Title: Saccharomyces cerevisiae RSA1 Ribosome assembly 1 protein

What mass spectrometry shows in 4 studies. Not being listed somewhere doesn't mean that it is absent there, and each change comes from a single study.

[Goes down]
42 °C for 30 min vs 25 °C, Hsf1-depleted Msn2/4-deleted cells — Saccharomyces cerevisiae anchor-away strain cells — 2.2-fold (n=3)

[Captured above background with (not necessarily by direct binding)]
Tpk1-TurboID pull-down vs wild type without TurboID — streptavidin pull-downs from Saccharomyces cerevisiae cells — 3.1-fold (n=2)
Tpk2-TurboID pull-down vs wild type without TurboID — streptavidin pull-downs from Saccharomyces cerevisiae cells — 4.2-fold (n=2)

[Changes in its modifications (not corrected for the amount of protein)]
S172 phosphorylation (Q08932): nitrogen starvation vs exponential growth, wild type — Saccharomyces cerevisiae wild-type cells grown in synthetic dextrose complete medium — 2.2-fold higher (n=6)
S176 phosphorylation (Q08932): nitrogen starvation vs exponential growth, wild type — Saccharomyces cerevisiae wild-type cells grown in synthetic dextrose complete medium — 2.2-fold higher (n=6)
S182 phosphorylation (Q08932): rapamycin for 1 h vs untreated, in npr1 deletion cells — Saccharomyces cerevisiae cells grown in synthetic dextrose complete medium — 1.9-fold higher (n=3)
S182 phosphorylation (Q08932): nitrogen starvation vs exponential growth, wild type — Saccharomyces cerevisiae wild-type cells grown in synthetic dextrose complete medium — 1.9-fold higher (n=6)